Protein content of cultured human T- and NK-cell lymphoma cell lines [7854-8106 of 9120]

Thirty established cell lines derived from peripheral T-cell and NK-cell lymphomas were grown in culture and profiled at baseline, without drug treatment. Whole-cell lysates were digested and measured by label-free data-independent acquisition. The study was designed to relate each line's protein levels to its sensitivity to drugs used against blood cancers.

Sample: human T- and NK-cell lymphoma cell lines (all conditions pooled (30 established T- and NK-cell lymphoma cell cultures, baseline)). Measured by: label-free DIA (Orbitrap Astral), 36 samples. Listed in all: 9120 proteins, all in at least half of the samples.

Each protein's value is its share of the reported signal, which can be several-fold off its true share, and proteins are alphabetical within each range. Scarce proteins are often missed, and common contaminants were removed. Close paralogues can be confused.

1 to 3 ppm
gene	description
AASDH	Beta-alanine-activating enzyme
ABHD18	Protein ABHD18
ABL1	Tyrosine-protein kinase ABL1
ABTB1	Ankyrin repeat and BTB/POZ domain-containing protein 1
ACSM3	Acyl-coenzyme A synthetase ACSM3, mitochondrial
ADA2	Adenosine deaminase 2
ADARB1	Double-stranded RNA-specific editase 1
ALPK1	Alpha-protein kinase 1
AMDHD1	Probable imidazolonepropionase
ANKRD26	Ankyrin repeat domain-containing protein 26
ANO10	Anoctamin-10
ANTKMT	Adenine nucleotide translocase lysine N-methyltransferase
APOBR	Apolipoprotein B receptor
APPL2	DCC-interacting protein 13-beta
ARG2	Arginase-2, mitochondrial
ATXN7	Ataxin-7
BBS2	BBSome complex member BBS2
C19orf53	Leydig cell tumor 10 kDa protein homolog
C1orf43	Protein C1orf43
C4orf46	Renal cancer differentiation gene 1 protein
C6orf136	Uncharacterized protein C6orf136
CCNE1	G1/S-specific cyclin-E1
CCPG1	Cell cycle progression protein 1
CD72	B-cell differentiation antigen CD72
CD83	CD83 antigen
CDC42EP3	Cdc42 effector protein 3
CDKN2A	Cyclin-dependent kinase inhibitor 2A
CEND1	Cell cycle exit and neuronal differentiation protein 1
CENPA	Histone H3-like centromeric protein A
CENPI	Centromere protein I
CEP152	Centrosomal protein of 152 kDa
CEP68	Centrosomal protein of 68 kDa
CEP95	Centrosomal protein of 95 kDa
CERCAM	Inactive glycosyltransferase 25 family member 3
CES2	Cocaine esterase
CHPT1	Cholinephosphotransferase 1
CISD1	CDGSH iron-sulfur domain-containing protein 1
CLEC2D	C-type lectin domain family 2 member D
CLSTN1	Calsyntenin-1
CLUAP1	Clusterin-associated protein 1
COX7A2L	Cytochrome c oxidase subunit 7A2-like, mitochondrial
CSGALNACT2	Chondroitin sulfate N-acetylgalactosaminyltransferase 2
CSKMT	Citrate synthase-lysine N-methyltransferase CSKMT, mitochondrial
CSNK1G1	Casein kinase I isoform gamma-1
CTSL	Procathepsin L
CTSV	Cathepsin L2
DCLRE1B	5' exonuclease Apollo
DCUN1D4	DCN1-like protein 4
DUSP23	Dual specificity protein phosphatase 23
DUSP7	Dual specificity protein phosphatase 7
DYSF	Dysferlin
E2F3	Transcription factor E2F3
EDARADD	Ectodysplasin-A receptor-associated adapter protein
EFCAB7	EF-hand calcium-binding domain-containing protein 7
EOLA1/EOLA2	Protein EOLA1
ERC2	ERC protein 2
ERCC6L2	DNA excision repair protein ERCC-6-like 2
EURL	Protein EURL homolog
EXT2	Exostosin-2
F11R	Junctional adhesion molecule A
FAM117A	Protein FAM117A
FAM161A	Protein FAM161A
FANCC	Fanconi anemia group C protein
FCHO2	F-BAR domain only protein 2
FGFR1	Fibroblast growth factor receptor 1
FKBP14	Peptidyl-prolyl cis-trans isomerase FKBP14
FOXM1	Forkhead box protein M1
FRRS1	Ferric-chelate reductase 1
GALNS	N-acetylgalactosamine-6-sulfatase
GARRE1	Granule associated Rac and RHOG effector protein 1
GFOD1	Glucose-fructose oxidoreductase domain-containing protein 1
GK5	Glycerol kinase 5
GLB1L2	Beta-galactosidase-1-like protein 2
GNAQ	Guanine nucleotide-binding protein G(q) subunit alpha
GNG10	Guanine nucleotide-binding protein G(I)/G(S)/G(O) subunit gamma-10
GPD2	Glycerol-3-phosphate dehydrogenase, mitochondrial
GPR108	Protein GPR108
GTF2H2C	General transcription factor IIH subunit 2-like protein
HEXD	Hexosaminidase D
HOMEZ	Homeobox and leucine zipper protein Homez
HOXB4	Homeobox protein Hox-B4
IER5	Immediate early response gene 5 protein
IFNAR1	Interferon alpha/beta receptor 1
IFT46	Intraflagellar transport protein 46 homolog
IGFLR1	IGF-like family receptor 1
IKZF4	Zinc finger protein Eos
IL21R	Interleukin-21 receptor
IL4R	Interleukin-4 receptor subunit alpha
INO80D	INO80 complex subunit D
IPMK	Inositol polyphosphate multikinase
ITGB3BP	Centromere protein R
KAT14	Cysteine-rich protein 2-binding protein
KCTD3	BTB/POZ domain-containing protein KCTD3
KIAA1586	E3 SUMO-protein ligase KIAA1586
KIDINS220	Kinase D-interacting substrate of 220 kDa
KIF16B	Kinesin-like protein KIF16B
KMT5B	Histone-lysine N-methyltransferase KMT5B
KYNU	Kynureninase
LAIR1	Leukocyte-associated immunoglobulin-like receptor 1
LAMB3	Laminin subunit beta-3
LAT	Linker for activation of T-cells family member 1
LATS2	Serine/threonine-protein kinase LATS2
LBHD1	LBH domain-containing protein 1
LDLRAP1	Low density lipoprotein receptor adapter protein 1
LIN37	Protein lin-37 homolog
LIPT2	Octanoyl-[acyl-carrier-protein]:protein N-octanoyltransferase LIPT2, mitochondrial
LNX2	Ligand of Numb protein X 2
LPGAT1	Acyl-CoA:lysophosphatidylglycerol acyltransferase 1
LRRC1	Leucine-rich repeat-containing protein 1
LRRC8D	Volume-regulated anion channel subunit LRRC8D
LRRCC1	Leucine-rich repeat and coiled-coil domain-containing protein 1
LTBP1	Latent-transforming growth factor beta-binding protein 1
LTO1	Protein LTO1 homolog
MAGED1	Melanoma-associated antigen D1
MAN2A2	Alpha-mannosidase 2x
MAST3	Microtubule-associated serine/threonine-protein kinase 3
MBOAT1	Membrane-bound glycerophospholipid O-acyltransferase 1
MCPH1	Microcephalin
MCTS2	Malignant T-cell-amplified sequence 2
MDFIC	MyoD family inhibitor domain-containing protein
MEIS1	Homeobox protein Meis1
MFNG	Beta-1,3-N-acetylglucosaminyltransferase manic fringe
MFSD3	Major facilitator superfamily domain-containing protein 3
MICB	MHC class I polypeptide-related sequence B
MIER2	Mesoderm induction early response protein 2
MOSPD1	Motile sperm domain-containing protein 1
MPHOSPH9	M-phase phosphoprotein 9
MR1	Major histocompatibility complex class I-related protein 1
MRNIP	MRN complex-interacting protein
MSMO1	Methylsterol monooxygenase 1
MTCL3	Microtubule cross-linking factor 3
MTERF1	Transcription termination factor 1, mitochondrial
MTFP1	Mitochondrial fission process protein 1
MTHFD2L	Bifunctional methylenetetrahydrofolate dehydrogenase/cyclohydrolase 2, mitochondrial
MYO3B	Myosin-IIIb
NDUFA12	NADH dehydrogenase [ubiquinone] 1 alpha subcomplex subunit 12
NDUFA7	NADH dehydrogenase [ubiquinone] 1 alpha subcomplex subunit 7
NDUFB5	NADH dehydrogenase [ubiquinone] 1 beta subcomplex subunit 5, mitochondrial
NECTIN1	Nectin-1
NLRP1	NACHT, LRR and PYD domains-containing protein 1
NR2C1	Nuclear receptor subfamily 2 group C member 1
NUDT7	Peroxisomal coenzyme A diphosphatase NUDT7
OAZ1	Ornithine decarboxylase antizyme 1
OCC1	Overexpressed in colon carcinoma 1 protein
OTUB2	Ubiquitin thioesterase OTUB2
PACSIN3	Protein kinase C and casein kinase substrate in neurons protein 3
PALM	Paralemmin-1
PAM	Peptidyl-glycine alpha-amidating monooxygenase
PARP16	Protein mono-ADP-ribosyltransferase PARP16
PER2	Period circadian protein homolog 2
PHC1	Polyhomeotic-like protein 1
PHF14	PHD finger protein 14
PICK1	PRKCA-binding protein
PIGG	GPI ethanolamine phosphate transferase 2, catalytic subunit
PIGH	Phosphatidylinositol N-acetylglucosaminyltransferase subunit H
PIGN	GPI ethanolamine phosphate transferase 1
PIGO	GPI ethanolamine phosphate transferase 3, catalytic subunit
PIM2	Serine/threonine-protein kinase pim-2
PKP4	Plakophilin-4
PLEKHA8	Pleckstrin homology domain-containing family A member 8
PLEKHO1	Pleckstrin homology domain-containing family O member 1
PMAIP1	Phorbol-12-myristate-13-acetate-induced protein 1
PPFIA2	Liprin-alpha-2
PPM1D	Protein phosphatase 1D
PPP2R5B	Serine/threonine-protein phosphatase 2A 56 kDa regulatory subunit beta isoform
RAB20	Ras-related protein Rab-20
RAI14	Ankycorbin
RALGAPA2	Ral GTPase-activating protein subunit alpha-2
RALGPS2	Ras-specific guanine nucleotide-releasing factor RalGPS2
RCAN3	Calcipressin-3
RHOH	Rho-related GTP-binding protein RhoH
RNF166	E3 ubiquitin-protein ligase RNF166
RNF170	E3 ubiquitin-protein ligase RNF170
ROGDI	Protein rogdi homolog
RUNX1	Runt-related transcription factor 1
RUSC1	AP-4 complex accessory subunit RUSC1
SAMM50	Sorting and assembly machinery component 50 homolog
SAV1	Protein salvador homolog 1
SCMH1	Polycomb protein SCMH1
SDCBP2	Syntenin-2
SDCCAG8	Serologically defined colon cancer antigen 8
SEMA4B	Semaphorin-4B
SESN3	Sestrin-3
SETD6	N-lysine methyltransferase SETD6
SH2B1	SH2B adapter protein 1
SIAE	Sialate O-acetylesterase
SIPA1L2	Signal-induced proliferation-associated 1-like protein 2
SIX5	Homeobox protein SIX5
SKIL	Ski-like protein
SLC12A7	Solute carrier family 12 member 7
SLC20A2	Sodium-dependent phosphate transporter 2
SLC25A20	Mitochondrial carnitine/acylcarnitine carrier protein
SLC37A4	Glucose-6-phosphate exchanger SLC37A4
SMIM12	Small integral membrane protein 12
SNAPC5	snRNA-activating protein complex subunit 5
SNRNP35	U11/U12 small nuclear ribonucleoprotein 35 kDa protein
SNX16	Sorting nexin-16
SOCS2	Suppressor of cytokine signaling 2
SOWAHC	Ankyrin repeat domain-containing protein SOWAHC
SP2	Transcription factor Sp2
SPIDR	DNA repair-scaffolding protein
SRD5A3	Polyprenal reductase
SRGAP1	SLIT-ROBO Rho GTPase-activating protein 1
SUSD6	Sushi domain-containing protein 6
SYNJ2BP	Synaptojanin-2-binding protein
TBC1D14	TBC1 domain family member 14
TBC1D20	TBC1 domain family member 20
TBXAS1	Thromboxane-A synthase
TENM3	Teneurin-3
TIMP3	Metalloproteinase inhibitor 3
TM7SF2	Delta(14)-sterol reductase TM7SF2
TMEM120A	Transmembrane protein 120A
TMEM181	Transmembrane protein 181
TMEM201	Transmembrane protein 201
TNFRSF10A	Tumor necrosis factor receptor superfamily member 10A
TNFRSF1B	Tumor necrosis factor receptor superfamily member 1B
TNFSF9	Tumor necrosis factor ligand superfamily member 9
TNKS	Poly [ADP-ribose] polymerase tankyrase-1
TOPORS	E3 ubiquitin-protein ligase Topors
TPGS1	Tubulin polyglutamylase complex subunit 1
TRIM13	E3 ubiquitin-protein ligase TRIM13
TRIM16	Tripartite motif-containing protein 16
TRIM35	E3 ubiquitin-protein ligase TRIM35
TRMO	tRNA (adenine(37)-N6)-methyltransferase
TTC28	Tetratricopeptide repeat protein 28
TTC3	E3 ubiquitin-protein ligase TTC3
TUBB2B	Tubulin beta-2B chain
TUBD1	Tubulin delta chain
UBXN2A	UBX domain-containing protein 2A
USB1	U6 snRNA phosphodiesterase 1
VCF1	Protein VCF1
VDR	Vitamin D3 receptor
WASF3	Actin-binding protein WASF3
WDFY2	WD repeat and FYVE domain-containing protein 2
WHR1	Winged helix repair factor 1
ZBED4	Zinc finger BED domain-containing protein 4
ZBTB9	Zinc finger and BTB domain-containing protein 9
ZC3H3	Zinc finger CCCH domain-containing protein 3
ZMAT5	Zinc finger matrin-type protein 5
ZMYND19	Zinc finger MYND domain-containing protein 19
ZNF22	Zinc finger protein 22
ZNF276	Zinc finger protein 276
ZNF324	Zinc finger protein 324A
ZNF408	Zinc finger protein 408
ZNF436	Zinc finger protein 436
ZNF445	Zinc finger protein 445
ZNF536	Zinc finger protein 536
ZNF552	Zinc finger protein 552
ZNF627	Zinc finger protein 627
ZNF764	Zinc finger protein 764
ZNF777	Zinc finger protein 777
ZNF791	Zinc finger protein 791
ZSCAN26	Zinc finger and SCAN domain-containing protein 26